== Dhx8 – ATP-dependent RNA helicase DHX8 in Mus musculus ==

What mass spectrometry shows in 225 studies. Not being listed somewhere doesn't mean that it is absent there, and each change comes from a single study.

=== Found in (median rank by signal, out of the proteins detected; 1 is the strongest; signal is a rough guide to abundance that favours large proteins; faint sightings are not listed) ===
  spermatocytes  #940 of 7000 (1 study)
  spinal cord macrophages  #1200 of 8400 (1 study)
  spermatogonia  #1100 of 5900 (2 studies, 860 to 1300)
  embryo head  #1200 of 7400 (1 study)
  lymph node T cells  #1200 of 7000 (1 study)
  B16-F10 cells  #1300 of 7400 (1 study)
  MH22a cells  #1200 of 6300 (1 study)
  activated T cells  #770 of 2300 (1 study)
  Hepa 1-6 cells  #1500 of 7800 (1 study)
  activated B cells  #1500 of 7800 (2 studies, 1300 to 1600)
  spleen B cells  #1300 of 5900 (2 studies, 1300 to 1400)
  activated CD4+ T cells  #1200 of 4600 (2 studies, 1100 to 1400)
  ML-1 cells  #1600 of 7000 (1 study)
  B cells  #1500 of 6800 (2 studies, 1300 to 1800)
  CD8+ T cells  #1600 of 6800 (9 studies, middle half 1400 to 2800)
  Th2 cells  #1700 of 7200 (2 studies, 1100 to 2300)
  MIN6 cells  #1900 of 8300 (1 study)
  naive CD4+ T cells  #1400 of 4200 (2 studies, 1100 to 1700)
  embryo  #1700 of 5700 (1 study)
  natural killer cells  #1600 of 4600 (1 study)
  round spermatids  #1800 of 6100 (2 studies, 1100 to 2600)
  Hoxb8-derived macrophages  #1600 of 4300 (1 study)
  CGR8 cells  #1900 of 6000 (1 study)
  embryonic stem cells  #1700 of 5100 (20 studies, middle half 1400 to 1900)
  blood progenitor cells  #2200 of 8300 (1 study)
  B16 cells  #1800 of 5600 (1 study)
  colon epithelium (Mus musculus with Citrobacter rodentium)  #2000 of 6300 (1 study)
  E0771 cells  #2000 of 6000 (1 study)
  T cells  #2000 of 6100 (3 studies, 1100 to 2700)
  somites  #2300 of 7500 (1 study)
  anterior presomitic mesoderm  #2300 of 7500 (1 study)
  NSC-34 cells  #2100 of 6300 (1 study)
  activated splenocytes  #1900 of 5000 (1 study)
  head  #2000 of 5800 (1 study)
  naive CD8+ T cells  #1800 of 4700 (2 studies, 1600 to 2100)
  bone marrow pro/pre-B cells  #1700 of 4200 (1 study)
  immortalized macrophages  #1900 of 4900 (1 study)
  blood myeloid cells  #2200 of 6000 (1 study)
  gastruloids  #2000 of 5000 (1 study)
  thymus  #2500 of 7900 (2 studies, 1200 to 3800)
  posterior presomitic mesoderm  #2400 of 7400 (1 study)
  cortical GFP-negative cells  #1800 of 3900 (2 studies, 890 to 2700)
  cortical neurons  #2500 of 6900 (3 studies, 1800 to 3200)
  N9 microglia  #2400 of 6300 (1 study)
  MutuDC cells  #2400 of 6400 (1 study)
  bone marrow-derived macrophages  #2500 of 7000 (2 studies)
  LLC cells  #2200 of 5500 (1 study)
  cytotoxic T cells  #2500 of 6600 (5 studies, 2200 to 3200)
  neocortex  #2300 of 5100 (1 study)
  pre-B cells  #1800 of 3100 (1 study)
  CD4+ T cells  #2700 of 7100 (7 studies, 1200 to 3300)
  fibroblasts  #2600 of 6400 (2 studies, 1900 to 3200)
  retina  #2600 of 6100 (5 studies, 1000 to 3300)
  microglia  #2800 of 7000 (3 studies, 920 to 3800)
  preCFU-E bone marrow progenitors  #2300 of 4400 (1 study)
  hepatoma cells  #3200 of 8600 (1 study)
  J774A.1 cells  #2600 of 5900 (1 study)
  neural stem cells  #2700 of 6000 (2 studies, 1600 to 3800)
  embryonic fibroblasts  #2800 of 6500 (16 studies, middle half 2300 to 3600)
  lineage-negative bone marrow cells  #2200 of 4000 (1 study)
  pancreatic islets  #3200 of 8400 (3 studies, 3100 to 5100)
  preMegE bone marrow progenitors  #2300 of 4200 (1 study)
  colon epithelial cells  #3000 of 7300 (2 studies, 2200 to 3800)
  Th17 cells  #2700 of 6000 (1 study)
  Neuro-2a cells  #3000 of 7200 (2 studies, 2900 to 3200)
  NIH-3T3 cells  #3000 of 6800 (3 studies, 2100 to 4000)
  glomeruli  #3600 of 9700 (1 study)
  Ba/F3 cells  #2600 of 5300 (2 studies, 2400 to 2900)
  lung fibroblasts  #3000 of 7100 (1 study)
  cancer-associated fibroblasts  #2700 of 5500 (1 study)
  bone marrow monocytes  #2400 of 4100 (1 study)
  colon (Mus musculus with Citrobacter rodentium)  #2600 of 4700 (1 study)
  mIMCD-3 cells  #2700 of 5100 (2 studies, 2600 to 2800)
  Pfa1 cells  #2500 of 4100 (1 study)
  neural retina  #3100 of 6200 (2 studies, 2800 to 3300)
  liver sinusoidal endothelial cells  #3300 of 6500 (1 study)
  IMG microglial cells  #3600 of 7700 (2 studies, 2800 to 4400)
  forebrain excitatory neurons  #2900 of 4700 (1 study)
  hepatocytes  #3600 of 7100 (2 studies, 2800 to 4300)
  mini-oocytes  #3300 of 6000 (1 study)
  lung neutrophils  #2800 of 4200 (1 study)
  bone marrow  #3700 of 7600 (2 studies, 3600 to 3900)
  γδT17 cells  #3400 of 6100 (1 study)
  MEF cells  #3100 of 5100 (1 study)
  BV-2 cells  #3400 of 6200 (3 studies, 3400 to 5100)
  cortical neurons (Mus musculus with West Nile virus)  #3000 of 4800 (1 study)
  immortalized bone marrow-derived macrophages  #3500 of 6300 (1 study)
  pluripotent stem cells  #3700 of 7000 (1 study)
  mammary xenograft tumor (Homo sapiens with Mus musculus)  #4000 of 8100 (1 study)
  T-cell blasts  #2900 of 4100 (1 study)
  testis  #3900 of 7800 (4 studies, 3000 to 4700)
  AML cells  #3400 of 5600 (1 study)
  bone marrow inflammatory monocytes  #3700 of 6700 (1 study)
  kidney tubules  #3600 of 6600 (1 study)
  liver  #3700 of 6800 (12 studies, middle half 3000 to 4700)
  striatum  #4300 of 8800 (1 study)
  iKras PDAC cells  #3300 of 5100 (1 study)
  spleen  #4200 of 8100 (7 studies, 2800 to 5000)
  cardiomyocytes  #3400 of 5500 (1 study)
  BMA3.1A7 cells  #3500 of 5500 (1 study)
  marginal zone B cells  #3300 of 4900 (1 study)
  splenic marginal zone B cells  #3300 of 4900 (1 study)
  cortical astrocytes  #3800 of 6500 (1 study)
  RAW264.7 cells  #3500 of 5500 (2 studies, 3400 to 3700)
  lung adenocarcinoma cells  #3600 of 5500 (1 study)
  splenic red pulp macrophages  #3900 of 6400 (1 study)
  brown adipose tissue  #3600 of 5300 (1 study)
  lung  #4100 of 7100 (4 studies, 2800 to 5500)
  hippocampus  #4400 of 7900 (2 studies, 3700 to 5100)
  kidney  #4100 of 6800 (3 studies, 2600 to 6100)
  LM3 cells  #3800 of 5800 (1 study)
  brain  #4700 of 8500 (4 studies, 4200 to 5200)
  colon  #4900 of 8800 (3 studies, 2700 to 5600)
  stomach  #4400 of 7100 (1 study)
  paw skin  #4400 of 6900 (2 studies)
  primary myoblasts  #4100 of 6000 (1 study)
  forebrain  #4600 of 7600 (1 study)
  mast cells  #4300 of 6600 (1 study)
  hematopoietic progenitor cells  #4400 of 6600 (1 study)
  gonadal white adipocytes  #4800 of 7600 (1 study)
  muscle stem cells  #4600 of 6900 (1 study)
  cultured microglia  #4600 of 7000 (1 study)
  podocytes  #4800 of 7400 (1 study)
  intestinal epithelial cells  #4800 of 7300 (1 study)
  large intestine  #4900 of 7300 (1 study)
  kidney glomerulus  #5500 of 8800 (1 study)
  thoracic aorta  #5500 of 7900 (1 study)

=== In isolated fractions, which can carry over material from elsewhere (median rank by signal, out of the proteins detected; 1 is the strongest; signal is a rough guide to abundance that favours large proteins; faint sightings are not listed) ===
  early differentiated embryonic stem cells, chromatin  #420 of 4200 (1 study)
  embryonic stem cells, chromatin  #390 of 3400 (6 studies, 330 to 560)
  liver, pericentric heterochromatin  #380 of 2100 (1 study)
  mesothelial cells, cytosol  #560 of 4200 (1 study)
  epiblast stem cells, chromatin  #600 of 4000 (1 study)
  mesothelial cells, membranes  #760 of 6000 (1 study)
  embryonic stem cells, nuclear extract  #680 of 3200 (2 studies, 660 to 690)
  forebrain excitatory neurons, nucleus  #550 of 2100 (1 study)
  liver, nucleus  #720 of 2800 (1 study)
  pluripotent stem cells, chromatin  #1100 of 5600 (1 study)
  bone marrow, cytoplasm  #1300 of 7300 (1 study)
  embryonic stem cells, nucleus  #1200 of 6700 (1 study)

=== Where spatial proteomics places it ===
  nucleus, non-chromatin  E14TG2a cells

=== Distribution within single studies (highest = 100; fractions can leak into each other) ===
  kidney 100, liver 88, brain 37
  liver pericentric heterochromatin 100, liver nucleus 23, brain pericentric heterochromatin 14, brain nucleus 8
  microglia 100, cultured microglia 22, BV-2 cells 20
  fractions of neural stem cells: nucleus 100, whole 26, cytosol 24

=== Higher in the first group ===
  wild-type C. rodentium-attached cells (6 dpi) vs uninfected, in EpCAM+ colonic epithelial cells sorted from distal colon of C57BL/6 mice: 1.4× (n=3)
  CRM12 C. rodentium-attached cells (6 dpi) vs uninfected, in EpCAM+ colonic epithelial cells sorted from distal colon of C57BL/6 mice: 1.3× (n=3)
  ZNG1 mutant vs wild type, both with Beng50, in cultured mouse cells with mutant ZNG1 vs cultured mouse cells with wild-type ZNG1: 2.8× (n=4)
  48 h of epiblast-like cell induction vs untreated, in mouse embryonic stem cells (E14TG2a) differentiated towards epiblast-like cells: 1.6× (n=4)

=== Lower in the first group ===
  2i + LIF medium vs serum + LIF medium, in chromatin purified by SPACE from 46C mouse embryonic stem cells: 2× (n=2)
  4 weeks vs 1 week of age, in kidney of C57BL/6J mice: 2× (n=10)
  ethanol vs untreated, in wild-type cells, in mouse kidney medullary (KM) cells: quantified only in WT untreated (n=3)
  cycloheximide vs control, in mouse NIH/3T3 fibroblasts: 1.5× (n=4)

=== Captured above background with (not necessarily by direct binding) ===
  KLF5 antibody pull-down vs IgG control, in anti-KLF5 and control IgG immunoprecipitations from mouse trophoblast stem cells: quantified only in TSC KLF5 (n=3)

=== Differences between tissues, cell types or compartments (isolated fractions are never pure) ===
  nuclear extract vs cytosolic fraction, in fractions of E14 mouse embryonic stem cells: 8.9× higher (n=2)
  kidney vs brain, in Mus musculus: 2.6× higher (n=2)
  liver vs brain, in Mus musculus: 2.4× higher (n=2)
  liver vs brain, in Mus musculus: 1.5× higher (n=2)
  nucleus vs whole cell input, in mouse neural stem cells: 3.9× higher (n=4)
  nucleus vs cytosol, in mouse neural stem cells: 4.1× higher (n=4)
  outer nuclear layer vs photoreceptor segments, in control mice, in Mus musculus: 3.2× higher (n=6)
  exosomes vs parental cell lysate, in Mus musculus T-cell blasts: 3.2× higher (n=3)

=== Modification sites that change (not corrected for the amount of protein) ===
  S248 phosphorylation (A2A4P0): JAK2 V617F vs wild-type JAK2, both untreated, in mouse Ba/F3 pro-B cells expressing JAK2: 2.1× lower (n=4)
  S248 phosphorylation (A2A4P0): EPO vs untreated, wild-type JAK2, in mouse Ba/F3 pro-B cells expressing JAK2: 2.7× lower (n=4)
  S248 phosphorylation (A2A4P0): ruxolitinib and EPO vs EPO alone, wild-type JAK2, in mouse Ba/F3 pro-B cells expressing JAK2: 1.6× higher (n=4)
  S250 phosphorylation (A2A4P0): MEK inhibitor vs DMSO, in mouse Ba/F3 pro-B cells expressing JAK2 V617F: quantified only in MEK inhibitor (n=4)
  S250 and/or S252 and/or S254 phosphorylation (A2A4P0): JAK2 V617F vs wild-type JAK2, both untreated, in mouse Ba/F3 pro-B cells expressing JAK2: quantified only in V617F untreated (n=4)
  S250 and/or S252 and/or S254 phosphorylation (A2A4P0): EPO vs untreated, wild-type JAK2, in mouse Ba/F3 pro-B cells expressing JAK2: quantified only in WT EPO (n=4)
  S250 and/or S252 and/or S254 phosphorylation (A2A4P0): Ybx1 shRNA knockdown vs non-targeting shRNA, in mouse Ba/F3 pro-B cells expressing JAK2 V617F: quantified only in Ybx1 knockdown (n=4)
  S252 and/or S254 phosphorylation (A2A4P0): MEK inhibitor vs DMSO, in mouse Ba/F3 pro-B cells expressing JAK2 V617F: quantified only in MEK inhibitor (n=4)
  S484 phosphorylation (A2A4P0): JAK2 V617F vs wild-type JAK2, both untreated, in mouse Ba/F3 pro-B cells expressing JAK2: 3.3× lower (n=4)